**Proteome of human ovarian clear cell carcinoma cell lines (rows 1–436 of 6113)**

Whole-cell protein extracts from cultured human ovarian clear cell carcinoma lines were labelled with isobaric tags and measured together. This cancer is typically driven by loss of the chromatin remodelling subunit ARID1A. The study examined how mutations in PPP2R1A, the scaffold subunit of protein phosphatase 2A, make these cells more sensitive to inhibitors of the DNA damage checkpoint kinase ATR. Here all conditions are pooled to show overall protein content.

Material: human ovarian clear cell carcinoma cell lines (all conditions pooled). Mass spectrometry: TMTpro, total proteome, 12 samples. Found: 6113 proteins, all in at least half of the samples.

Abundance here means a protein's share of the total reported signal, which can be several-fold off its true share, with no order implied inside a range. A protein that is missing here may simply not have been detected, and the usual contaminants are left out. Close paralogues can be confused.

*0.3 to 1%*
AHNAK (Neuroblast differentiation-associated protein AHNAK) [Q09666]; DYNC1H1 (Cytoplasmic dynein 1 heavy chain 1) [Q14204]; FLNA (Filamin-A) [P21333]; PLEC (Plectin) [Q15149]; VIM (Vimentin) [P08670].

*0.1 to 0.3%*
ACLY (ATP-citrate synthase) [P53396]; ACTB (Actin, cytoplasmic 1) [P60709]; ACTN4 (Alpha-actinin-4) [O43707]; ALDOA (Fructose-bisphosphate aldolase A) [P04075]; ANXA1 (Annexin A1) [P04083]; ANXA2 (Annexin A2) [P07355]; ATP5F1A (ATP synthase F(1) complex subunit alpha, mitochondrial) [P25705]; CALR (Calreticulin) [P27797]; CCT3 (T-complex protein 1 subunit gamma) [P49368]; CCT5 (T-complex protein 1 subunit epsilon) [P48643]; CCT7 (T-complex protein 1 subunit eta) [Q99832]; CCT8 (T-complex protein 1 subunit theta) [P50990]; CFL1 (Cofilin-1) [P23528]; CKAP5 (Cytoskeleton-associated protein 5) [Q14008].
CLTC (Clathrin heavy chain 1) [Q00610]; COPA (Coatomer subunit alpha) [P53621]; DDX21 (Nucleolar RNA helicase 2) [Q9NR30]; DHX9 (ATP-dependent RNA helicase A) [Q08211]; EEF1A1 (Elongation factor 1-alpha 1) [P68104]; EEF2 (Elongation factor 2) [P13639]; EIF3A (Eukaryotic translation initiation factor 3 subunit A) [Q14152]; EIF4G1 (Eukaryotic translation initiation factor 4 gamma 1) [Q04637]; ENO1 (Alpha-enolase) [P06733]; EPRS1 (Bifunctional glutamate/proline--tRNA ligase) [P07814]; FASN (Fatty acid synthase) [P49327]; FLNB (Filamin-B) [O75369]; GAPDH (Glyceraldehyde-3-phosphate dehydrogenase) [P04406]; GCN1 (Stalled ribosome sensor GCN1) [Q92616].
GPI (Glucose-6-phosphate isomerase) [P06744]; H4C1 (Histone H4) [P62805]; HNRNPC (Heterogeneous nuclear ribonucleoproteins C1/C2) [P07910]; HNRNPK (Heterogeneous nuclear ribonucleoprotein K) [P61978]; HNRNPM (Heterogeneous nuclear ribonucleoprotein M) [P52272]; HNRNPU (Heterogeneous nuclear ribonucleoprotein U) [Q00839]; HSP90AA1 (Heat shock protein HSP 90-alpha) [P07900]; HSP90B1 (Endoplasmin) [P14625]; HSPA4 (Heat shock 70 kDa protein 4) [P34932]; HSPA5 (Endoplasmic reticulum chaperone BiP) [P11021]; HSPA8 (Heat shock cognate 71 kDa protein) [P11142]; HSPA9 (Stress-70 protein, mitochondrial) [P38646]; HSPD1 (60 kDa heat shock protein, mitochondrial) [P10809]; HUWE1 (E3 ubiquitin-protein ligase HUWE1) [Q7Z6Z7].
IQGAP1 (Ras GTPase-activating-like protein IQGAP1) [P46940]; KTN1 (Kinectin) [Q86UP2]; LAMC1 (Laminin subunit gamma-1) [P11047]; LDHA (L-lactate dehydrogenase A chain) [P00338]; LDHB (L-lactate dehydrogenase B chain) [P07195]; LMNA (Prelamin-A/C) [P02545]; LRPPRC (Leucine-rich PPR motif-containing protein, mitochondrial) [P42704]; MACF1 (Microtubule-actin cross-linking factor 1, isoforms 1/2/3/4/5) [Q9UPN3]; MAP4 (Microtubule-associated protein 4) [P27816]; MKI67 (Proliferation marker protein Ki-67) [P46013]; MTHFD1 (C-1-tetrahydrofolate synthase, cytoplasmic) [P11586]; MYH10 (Myosin-10) [P35580]; MYOF (Myoferlin) [Q9NZM1]; NASP (Nuclear autoantigenic sperm protein) [P49321].
NCL (Nucleolin) [P19338]; NOLC1 (Nucleolar and coiled-body phosphoprotein 1) [Q14978]; NPM1 (Nucleophosmin) [P06748]; NQO1 (NAD(P)H dehydrogenase [quinone] 1) [P15559]; NUMA1 (Nuclear mitotic apparatus protein 1) [Q14980]; P4HB (Protein disulfide-isomerase) [P07237]; PARP1 (Poly [ADP-ribose] polymerase 1) [P09874]; PDIA3 (Protein disulfide-isomerase A3) [P30101]; PDIA4 (Protein disulfide-isomerase A4) [P13667]; PGK1 (Phosphoglycerate kinase 1) [P00558]; PKM (Pyruvate kinase PKM) [P14618]; PRKDC (DNA-dependent protein kinase catalytic subunit) [P78527]; PRPF8 (Pre-mRNA-processing-splicing factor 8) [Q6P2Q9]; RANBP2 (E3 SUMO-protein ligase RanBP2) [P49792].
RRBP1 (Ribosome-binding protein 1) [Q9P2E9]; SCIN (Scinderin) [Q9Y6U3]; SMC1A (Structural maintenance of chromosomes protein 1A) [Q14683]; SNRNP200 (U5 small nuclear ribonucleoprotein 200 kDa helicase) [O75643]; SPTAN1 (Spectrin alpha chain, non-erythrocytic 1) [Q13813]; SPTBN1 (Spectrin beta chain, non-erythrocytic 1) [Q01082]; STIP1 (Stress-induced-phosphoprotein 1) [P31948]; TGM2 (Protein-glutamine gamma-glutamyltransferase 2) [P21980]; TKT (Transketolase) [P29401]; TLN1 (Talin-1) [Q9Y490]; TPI1 (Triosephosphate isomerase) [P60174]; TPR (Nucleoprotein TPR) [P12270]; UBA1 (Ubiquitin-like modifier-activating enzyme 1) [P22314]; UBR4 (E3 ubiquitin-protein ligase UBR4) [Q5T4S7].
UTRN (Utrophin) [P46939]; VCL (Vinculin) [P18206]; VCP (Transitional endoplasmic reticulum ATPase) [P55072]; XRCC6 (X-ray repair cross-complementing protein 6) [P12956].

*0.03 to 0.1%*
AARS1 (Alanine--tRNA ligase, cytoplasmic) [P49588]; ACACA (Acetyl-CoA carboxylase 1) [Q13085]; ACADVL (Very long-chain specific acyl-CoA dehydrogenase, mitochondrial) [P49748]; ACAT1 (Acetyl-CoA acetyltransferase, mitochondrial) [P24752]; ACIN1 (Apoptotic chromatin condensation inducer in the nucleus) [Q9UKV3]; ACO2 (Aconitate hydratase, mitochondrial) [Q99798]; ACSL1 (Long-chain-fatty-acid--CoA ligase 1) [P33121]; ACTC1 (Actin, alpha cardiac muscle 1) [P68032]; ACTN1 (Alpha-actinin-1) [P12814]; ACTR3 (Actin-related protein 3) [P61158].
ADAR (Double-stranded RNA-specific adenosine deaminase) [P55265]; AFG3L2 (Mitochondrial inner membrane m-AAA protease component AFG3L2) [Q9Y4W6]; AHCTF1 (Protein ELYS) [Q8WYP5]; AHCY (Adenosylhomocysteinase) [P23526]; AHNAK2 (Protein AHNAK2) [Q8IVF2]; AKAP12 (A-kinase anchor protein 12) [Q02952]; AKR1B1 (Aldo-keto reductase family 1 member B1) [P15121]; ALDH18A1 (Delta-1-pyrroline-5-carboxylate synthase) [P54886]; ALDH7A1 (Alpha-aminoadipic semialdehyde dehydrogenase) [P49419]; ANLN (Anillin) [Q9NQW6].
ANXA3 (Annexin A3) [P12429]; ANXA4 (Annexin A4) [P09525]; ANXA5 (Annexin A5) [P08758]; ANXA6 (Annexin A6) [P08133]; ARCN1 (Coatomer subunit delta) [P48444]; ARPC2 (Actin-related protein 2/3 complex subunit 2) [O15144]; ATIC (Bifunctional purine biosynthesis protein ATIC) [P31939]; ATP1A1 (Sodium/potassium-transporting ATPase subunit alpha-1) [P05023]; ATP2A2 (Sarcoplasmic/endoplasmic reticulum calcium ATPase 2) [P16615]; ATP5F1B (ATP synthase F(1) complex subunit beta, mitochondrial) [P06576].
ATXN10 (Ataxin-10) [Q9UBB4]; BAZ1B (Tyrosine-protein kinase BAZ1B) [Q9UIG0]; BCAP31 (B-cell receptor-associated protein 31) [P51572]; BCLAF1 (Bcl-2-associated transcription factor 1) [Q9NYF8]; CACYBP (Calcyclin-binding protein) [Q9HB71]; CAD (Multifunctional protein CAD) [P27708]; CALM3 (Calmodulin-3) [P0DP25]; CAND1 (Cullin-associated NEDD8-dissociated protein 1) [Q86VP6]; CANX (Calnexin) [P27824]; CAP1 (Adenylyl cyclase-associated protein 1) [Q01518].
CAPZB (F-actin-capping protein subunit beta) [P47756]; CAST (Calpastatin) [P20810]; CCAR2 (Cell cycle and apoptosis regulator protein 2) [Q8N163]; CCT2 (T-complex protein 1 subunit beta) [P78371]; CCT4 (T-complex protein 1 subunit delta) [P50991]; CCT6A (T-complex protein 1 subunit zeta) [P40227]; CDC42BPB (Serine/threonine-protein kinase MRCK beta) [Q9Y5S2]; CDK1 (Cyclin-dependent kinase 1) [P06493]; CENPF (Centromere protein F) [P49454]; CEP170 (Centrosomal protein of 170 kDa) [Q5SW79].
CHD4 (Chromodomain-helicase-DNA-binding protein 4) [Q14839]; CKAP4 (Cytoskeleton-associated protein 4) [Q07065]; CLIC1 (Chloride intracellular channel protein 1) [O00299]; CLIP1 (CAP-Gly domain-containing linker protein 1) [P30622]; CNOT1 (CCR4-NOT transcription complex subunit 1) [A5YKK6]; COPB1 (Coatomer subunit beta) [P53618]; COPB2 (Coatomer subunit beta') [P35606]; COPG1 (Coatomer subunit gamma-1) [Q9Y678]; CORO1C (Coronin-1C) [Q9ULV4]; CPS1 (Carbamoyl-phosphate synthase [ammonia], mitochondrial) [P31327].
CS (Citrate synthase, mitochondrial) [O75390]; CSDE1 (Cold shock domain-containing protein E1) [O75534]; CSE1L (Exportin-2) [P55060]; CTTN (Src substrate cortactin) [Q14247]; CUL1 (Cullin-1) [Q13616]; CUL2 (Cullin-2) [Q13617]; DARS1 (Aspartate--tRNA ligase, cytoplasmic) [P14868]; DCTN1 (Dynactin subunit 1) [Q14203]; DDB1 (DNA damage-binding protein 1) [Q16531]; DDX1 (ATP-dependent RNA helicase DDX1) [Q92499].
DDX17 (Probable ATP-dependent RNA helicase DDX17) [Q92841]; DDX18 (ATP-dependent RNA helicase DDX18) [Q9NVP1]; DDX3X (ATP-dependent RNA helicase DDX3X) [O00571]; DDX46 (Probable ATP-dependent RNA helicase DDX46) [Q7L014]; DDX5 (Probable ATP-dependent RNA helicase DDX5) [P17844]; DHX15 (ATP-dependent RNA helicase DHX15) [O43143]; DNAJA1 (DnaJ homolog subfamily A member 1) [P31689]; DNAJC13 (DnaJ homolog subfamily C member 13) [O75165]; DNM1L (Dynamin-1-like protein) [O00429]; DNM2 (Dynamin-2) [P50570].
DNMT1 (DNA (cytosine-5)-methyltransferase 1) [P26358]; DST (Dystonin) [Q03001]; ECHS1 (Enoyl-CoA hydratase, mitochondrial) [P30084]; ECPAS (Proteasome adapter and scaffold protein ECM29) [Q5VYK3]; EEF1G (Elongation factor 1-gamma) [P26641]; EFTUD2 (116 kDa U5 small nuclear ribonucleoprotein component) [Q15029]; EIF2A (Eukaryotic translation initiation factor 2A) [Q9BY44]; EIF2S2 (Eukaryotic translation initiation factor 2 subunit 2) [P20042]; EIF3B (Eukaryotic translation initiation factor 3 subunit B) [P55884]; EIF3CL (Eukaryotic translation initiation factor 3 subunit C-like protein) [B5ME19].
EIF4G2 (Eukaryotic translation initiation factor 4 gamma 2) [P78344]; EIF5B (Eukaryotic translation initiation factor 5B) [O60841]; EPB41L2 (Band 4.1-like protein 2) [O43491]; ESYT1 (Extended synaptotagmin-1) [Q9BSJ8]; ETF1 (Eukaryotic peptide chain release factor subunit 1) [P62495]; EXOSC10 (Exosome complex component 10) [Q01780]; EZR (Ezrin) [P15311]; FKBP4 (Peptidyl-prolyl cis-trans isomerase FKBP4) [Q02790]; FLII (Protein flightless-1 homolog) [Q13045]; FSCN1 (Fascin) [Q16658].
G6PD (Glucose-6-phosphate 1-dehydrogenase) [P11413]; GANAB (Neutral alpha-glucosidase AB) [Q14697]; GARS1 (Glycine--tRNA ligase) [P41250]; GART (Trifunctional purine biosynthetic protein adenosine-3) [P22102]; GBF1 (Golgi-specific brefeldin A-resistance guanine nucleotide exchange factor 1) [Q92538]; GDI2 (Rab GDP dissociation inhibitor beta) [P50395]; GFPT1 (Glutamine--fructose-6-phosphate aminotransferase [isomerizing] 1) [Q06210]; GLG1 (Golgi apparatus protein 1) [Q92896]; GLUD1 (Glutamate dehydrogenase 1, mitochondrial) [P00367]; GMPS (GMP synthase [glutamine-hydrolyzing]) [P49915].
GOLGA4 (Golgin subfamily A member 4) [Q13439]; GOLGB1 (Golgin subfamily B member 1) [Q14789]; GOT2 (Aspartate aminotransferase, mitochondrial) [P00505]; GSTP1 (Glutathione S-transferase P) [P09211]; GTF2I (General transcription factor II-I) [P78347]; H2BC18 (Histone H2B type 2-F) [Q5QNW6]; HADHA (Trifunctional enzyme subunit alpha, mitochondrial) [P40939]; HADHB (Trifunctional enzyme subunit beta, mitochondrial) [P55084]; HDGF (Hepatoma-derived growth factor) [P51858]; HDLBP (Vigilin) [Q00341].
HEATR1 (HEAT repeat-containing protein 1) [Q9H583]; HELLS (Lymphoid-specific helicase) [Q9NRZ9]; HK1 (Hexokinase-1) [P19367]; HKDC1 (Hexokinase HKDC1) [Q2TB90]; HMGB1 (High mobility group protein B1) [P09429]; HNRNPA1 (Heterogeneous nuclear ribonucleoprotein A1) [P09651]; HNRNPA2B1 (Heterogeneous nuclear ribonucleoproteins A2/B1) [P22626]; HNRNPD (Heterogeneous nuclear ribonucleoprotein D0) [Q14103]; HNRNPL (Heterogeneous nuclear ribonucleoprotein L) [P14866]; HP1BP3 (Heterochromatin protein 1-binding protein 3) [Q5SSJ5].
HSD17B4 (Peroxisomal multifunctional enzyme type 2) [P51659]; HSP90AB1 (Heat shock protein HSP 90-beta) [P08238]; HSPA1B (Heat shock 70 kDa protein 1B) [P0DMV9]; HSPA4L (Heat shock 70 kDa protein 4L) [O95757]; HSPB1 (Heat shock protein beta-1) [P04792]; HSPE1 (10 kDa heat shock protein, mitochondrial) [P61604]; HYOU1 (Hypoxia up-regulated protein 1) [Q9Y4L1]; IARS1 (Isoleucine--tRNA ligase, cytoplasmic) [P41252]; IARS2 (Isoleucine--tRNA ligase, mitochondrial) [Q9NSE4]; IDE (Insulin-degrading enzyme) [P14735].
IGF2BP3 (Insulin-like growth factor 2 mRNA-binding protein 3) [O00425]; ILF2 (Interleukin enhancer-binding factor 2) [Q12905]; ILF3 (Interleukin enhancer-binding factor 3) [Q12906]; IMMT (MICOS complex subunit MIC60) [Q16891]; IPO5 (Importin-5) [O00410]; IPO7 (Importin-7) [O95373]; ITGAV (Integrin alpha-V) [P06756]; ITGB1 (Integrin beta-1) [P05556]; ITPR3 (Inositol 1,4,5-trisphosphate-gated calcium channel ITPR3) [Q14573]; KHSRP (Far upstream element-binding protein 2) [Q92945].
KIF11 (Kinesin-like protein KIF11) [P52732]; KIF4A (Chromosome-associated kinesin KIF4A) [O95239]; KIF5B (Kinesin-1 heavy chain) [P33176]; KPNB1 (Importin subunit beta-1) [Q14974]; KRT18 (Keratin, type I cytoskeletal 18) [P05783]; KRT8 (Keratin, type II cytoskeletal 8) [P05787]; LAMB1 (Laminin subunit beta-1) [P07942]; LAP3 (Cytosol aminopeptidase) [P28838]; LARS1 (Leucine--tRNA ligase, cytoplasmic) [Q9P2J5]; LGALS1 (Galectin-1) [P09382].
LIG1 (DNA ligase 1) [P18858]; LIMA1 (LIM domain and actin-binding protein 1) [Q9UHB6]; LIMCH1 (LIM and calponin homology domains-containing protein 1) [Q9UPQ0]; LMNB1 (Lamin-B1) [P20700]; LONP1 (Lon protease homolog, mitochondrial) [P36776]; LRRFIP1 (Leucine-rich repeat flightless-interacting protein 1) [Q32MZ4]; LTA4H (Leukotriene A-4 hydrolase) [P09960]; MARS1 (Methionine--tRNA ligase, cytoplasmic) [P56192]; MATR3 (Matrin-3) [P43243]; MCM2 (DNA replication licensing factor MCM2) [P49736].
MCM3 (DNA replication licensing factor MCM3) [P25205]; MCM4 (DNA replication licensing factor MCM4) [P33991]; MCM6 (DNA replication licensing factor MCM6) [Q14566]; MCM7 (DNA replication licensing factor MCM7) [P33993]; MDH1 (Malate dehydrogenase, cytoplasmic) [P40925]; MDH2 (Malate dehydrogenase, mitochondrial) [P40926]; MSH6 (DNA mismatch repair protein Msh6) [P52701]; MSN (Moesin) [P26038]; MTDH (Protein LYRIC) [Q86UE4]; MTREX (Exosome RNA helicase MTR4) [P42285].
MVP (Major vault protein) [Q14764]; MYBBP1A (Myb-binding protein 1A) [Q9BQG0]; MYO1B (Unconventional myosin-Ib) [O43795]; MYO1C (Unconventional myosin-Ic) [O00159]; NAA15 (N-alpha-acetyltransferase 15, NatA auxiliary subunit) [Q9BXJ9]; NCAPD2 (Condensin complex subunit 1) [Q15021]; NCKAP1 (Nck-associated protein 1) [Q9Y2A7]; NFKB2 (Nuclear factor NF-kappa-B p100 subunit) [Q00653]; NOP2 (28S rRNA (cytosine(4447)-C(5))-methyltransferase) [P46087]; NOP58 (Nucleolar protein 58) [Q9Y2X3].
NPEPPS (Puromycin-sensitive aminopeptidase) [P55786]; NSF (Vesicle-fusing ATPase) [P46459]; NUDC (Nuclear migration protein nudC) [Q9Y266]; NUP153 (Nuclear pore complex protein Nup153) [P49790]; NUP205 (Nuclear pore complex protein Nup205) [Q92621]; NUP93 (Nuclear pore complex protein Nup93) [Q8N1F7]; NUP98 (Nuclear pore complex protein Nup98-Nup96) [P52948]; OLA1 (Obg-like ATPase 1) [Q9NTK5]; PA2G4 (Proliferation-associated protein 2G4) [Q9UQ80]; PABPC1 (Polyadenylate-binding protein 1) [P11940].
PAICS (Bifunctional phosphoribosylaminoimidazole carboxylase/phosphoribosylaminoimidazole succinocarboxamide synthetase) [P22234]; PDCD11 (Protein RRP5 homolog) [Q14690]; PDCD6IP (Programmed cell death 6-interacting protein) [Q8WUM4]; PDS5A (Sister chromatid cohesion protein PDS5 homolog A) [Q29RF7]; PFKP (ATP-dependent 6-phosphofructokinase, platelet type) [Q01813]; PFN1 (Profilin-1) [P07737]; PGAM1 (Phosphoglycerate mutase 1) [P18669]; PGD (6-phosphogluconate dehydrogenase, decarboxylating) [P52209]; PHB2 (Prohibitin-2) [Q99623]; PITRM1 (Presequence protease, mitochondrial) [Q5JRX3].
PLEKHA5 (Pleckstrin homology domain-containing family A member 5) [Q9HAU0]; PLS3 (Plastin-3) [P13797]; PNN (Pinin) [Q9H307]; POLR2A (DNA-directed RNA polymerase II subunit RPB1) [P24928]; POR (NADPH--cytochrome P450 reductase) [P16435]; PPA1 (Inorganic pyrophosphatase) [Q15181]; PPIA (Peptidyl-prolyl cis-trans isomerase A) [P62937]; PPIB (Peptidyl-prolyl cis-trans isomerase B) [P23284]; PPM1G (Protein phosphatase 1G) [O15355]; PPP1R12A (Protein phosphatase 1 regulatory subunit 12A) [O14974].
PPP2R1A (Serine/threonine-protein phosphatase 2A 65 kDa regulatory subunit A alpha isoform) [P30153]; PRDX1 (Peroxiredoxin-1) [Q06830]; PRDX3 (Thioredoxin-dependent peroxide reductase, mitochondrial) [P30048]; PRDX6 (Peroxiredoxin-6) [P30041]; PRRC2C (Protein PRRC2C) [Q9Y520]; PSAP (Prosaposin) [P07602]; PSIP1 (PC4 and SFRS1-interacting protein) [O75475]; PSMC1 (26S proteasome regulatory subunit 4) [P62191]; PSMC2 (26S proteasome regulatory subunit 7) [P35998]; PSMD1 (26S proteasome non-ATPase regulatory subunit 1) [Q99460].
PSMD13 (26S proteasome non-ATPase regulatory subunit 13) [Q9UNM6]; PSMD2 (26S proteasome non-ATPase regulatory subunit 2) [Q13200]; PSMD3 (26S proteasome non-ATPase regulatory subunit 3) [O43242]; PSME1 (Proteasome activator complex subunit 1) [Q06323]; PUF60 (Poly(U)-binding-splicing factor PUF60) [Q9UHX1]; PYGB (Glycogen phosphorylase, brain form) [P11216]; PYGL (Glycogen phosphorylase, liver form) [P06737]; QARS1 (Glutamine--tRNA ligase) [P47897]; RACK1 (Small ribosomal subunit protein RACK1) [P63244]; RAD50 (DNA repair protein RAD50) [Q92878].
RAN (GTP-binding nuclear protein Ran) [P62826]; RARS1 (Arginine--tRNA ligase, cytoplasmic) [P54136]; RBM25 (RNA-binding protein 25) [P49756]; RCC2 (Protein RCC2) [Q9P258]; RDX (Radixin) [P35241]; RIF1 (Telomere-associated protein RIF1) [Q5UIP0]; RNPEP (Aminopeptidase B) [Q9H4A4]; ROCK2 (Rho-associated protein kinase 2) [O75116]; RPL10A (Large ribosomal subunit protein uL1) [P62906]; RPL18 (Large ribosomal subunit protein eL18) [Q07020].
RPL19 (Large ribosomal subunit protein eL19) [P84098]; RPL23 (Large ribosomal subunit protein uL14) [P62829]; RPL23A (Large ribosomal subunit protein uL23) [P62750]; RPL3 (Large ribosomal subunit protein uL3) [P39023]; RPL4 (Large ribosomal subunit protein uL4) [P36578]; RPL5 (Large ribosomal subunit protein uL18) [P46777]; RPL6 (Large ribosomal subunit protein eL6) [Q02878]; RPL7 (Large ribosomal subunit protein uL30) [P18124]; RPL7A (Large ribosomal subunit protein eL8) [P62424]; RPLP0 (Large ribosomal subunit protein uL10) [P05388].
RPLP2 (Large ribosomal subunit protein P2) [P05387]; RPN1 (Dolichyl-diphosphooligosaccharide--protein glycosyltransferase subunit 1) [P04843]; RPS2 (Small ribosomal subunit protein uS5) [P15880]; RPS3 (Small ribosomal subunit protein uS3) [P23396]; RPS3A (Small ribosomal subunit protein eS1) [P61247]; RPS4X (Small ribosomal subunit protein eS4, X isoform) [P62701]; RPS7 (Small ribosomal subunit protein eS7) [P62081]; RPS9 (Small ribosomal subunit protein uS4) [P46781]; RPSA (Small ribosomal subunit protein uS2) [P08865]; RRP12 (RRP12-like protein) [Q5JTH9].
RSL1D1 (Ribosomal L1 domain-containing protein 1) [O76021]; RTCB (RNA-splicing ligase RtcB homolog) [Q9Y3I0]; RUVBL2 (RuvB-like 2) [Q9Y230]; SAFB (Scaffold attachment factor B1) [Q15424]; SEC24C (Protein transport protein Sec24C) [P53992]; SERBP1 (SERPINE1 mRNA-binding protein 1) [Q8NC51]; SERPINH1 (Serpin H1) [P50454]; SF3A1 (Splicing factor 3A subunit 1) [Q15459]; SF3B1 (Splicing factor 3B subunit 1) [O75533]; SF3B2 (Splicing factor 3B subunit 2) [Q13435].
SF3B3 (Splicing factor 3B subunit 3) [Q15393]; SFPQ (Splicing factor, proline- and glutamine-rich) [P23246]; SLK (STE20-like serine/threonine-protein kinase) [Q9H2G2]; SMARCA5 (SWI/SNF-related matrix-associated actin-dependent regulator of chromatin subfamily A member 5) [O60264]; SMC2 (Structural maintenance of chromosomes protein 2) [O95347]; SMC3 (Structural maintenance of chromosomes protein 3) [Q9UQE7]; SMC4 (Structural maintenance of chromosomes protein 4) [Q9NTJ3]; SND1 (Staphylococcal nuclease domain-containing protein 1) [Q7KZF4]; SON (Protein SON) [P18583]; SRRM2 (Serine/arginine repetitive matrix protein 2) [Q9UQ35].
SRRT (Serrate RNA effector molecule homolog) [Q9BXP5]; SSB (Lupus La protein) [P05455]; ST13 (Hsc70-interacting protein) [P50502]; STMN1 (Stathmin) [P16949]; SUPT16H (FACT complex subunit SPT16) [Q9Y5B9]; SYNCRIP (Heterogeneous nuclear ribonucleoprotein Q) [O60506]; SYNE2 (Nesprin-2) [Q8WXH0]; TAGLN2 (Transgelin-2) [P37802]; TALDO1 (Transaldolase) [P37837]; TARS1 (Threonine--tRNA ligase 1, cytoplasmic) [P26639].
TCERG1 (Transcription elongation regulator 1) [O14776]; TCOF1 (Treacle protein) [Q13428]; TCP1 (T-complex protein 1 subunit alpha) [P17987]; TES (Testin) [Q9UGI8]; TFRC (Transferrin receptor protein 1) [P02786]; THRAP3 (Thyroid hormone receptor-associated protein 3) [Q9Y2W1]; TJP2 (Tight junction protein 2) [Q9UDY2]; TNKS1BP1 (182 kDa tankyrase-1-binding protein) [Q9C0C2]; TOMM70 (Mitochondrial import receptor subunit TOM70) [O94826]; TOP1 (DNA topoisomerase 1) [P11387].
TOP2A (DNA topoisomerase 2-alpha) [P11388]; TOP2B (DNA topoisomerase 2-beta) [Q02880]; TP53BP1 (TP53-binding protein 1) [Q12888]; TPP2 (Tripeptidyl-peptidase 2) [P29144]; TRAP1 (Heat shock protein 75 kDa, mitochondrial) [Q12931]; TRIM28 (Transcription intermediary factor 1-beta) [Q13263]; TUFM (Elongation factor Tu, mitochondrial) [P49411]; UBA6 (Ubiquitin-like modifier-activating enzyme 6) [A0AVT1]; UBTF (Nucleolar transcription factor 1) [P17480]; UGGT1 (UDP-glucose:glycoprotein glucosyltransferase 1) [Q9NYU2].
UNC45A (Protein unc-45 homolog A) [Q9H3U1]; UPF1 (Regulator of nonsense transcripts 1) [Q92900]; USO1 (General vesicular transport factor p115) [O60763]; USP14 (Ubiquitin carboxyl-terminal hydrolase 14) [P54578]; USP7 (Ubiquitin carboxyl-terminal hydrolase 7) [Q93009]; USP9X (Ubiquitin carboxyl-terminal hydrolase 9X) [Q93008]; VARS1 (Valine--tRNA ligase) [P26640]; VDAC1 (Non-selective voltage-gated ion channel VDAC1) [P21796]; VDAC2 (Non-selective voltage-gated ion channel VDAC2) [P45880]; VPS13C (Intermembrane lipid transfer protein VPS13C) [Q709C8].
VPS35 (Vacuolar protein sorting-associated protein 35) [Q96QK1]; WARS1 (Tryptophan--tRNA ligase, cytoplasmic) [P23381]; WDR1 (WD repeat-containing protein 1) [O75083]; WNK1 (Serine/threonine-protein kinase WNK1) [Q9H4A3]; XPO1 (Exportin-1) [O14980]; XRCC5 (X-ray repair cross-complementing protein 5) [P13010]; XRN2 (5'-3' exoribonuclease 2) [Q9H0D6]; YARS1 (Tyrosine--tRNA ligase, cytoplasmic) [P54577]; YWHAE (14-3-3 protein epsilon) [P62258]; YWHAQ (14-3-3 protein theta) [P27348].
YWHAZ (14-3-3 protein zeta/delta) [P63104]; ZC3HAV1 (Zinc finger CCCH-type antiviral protein 1) [Q7Z2W4]; ZNF638 (Zinc finger protein 638) [Q14966].

Large cytoskeletal and scaffold proteins such as AHNAK, filamin A, vimentin and plectin lead the list, alongside glycolytic enzymes (GAPDH, pyruvate kinase, enolase, lactate dehydrogenases) and heat shock chaperones. Ki-67 and the DNA repair kinase DNA-PKcs also rank near the top, as expected for rapidly dividing cancer cells.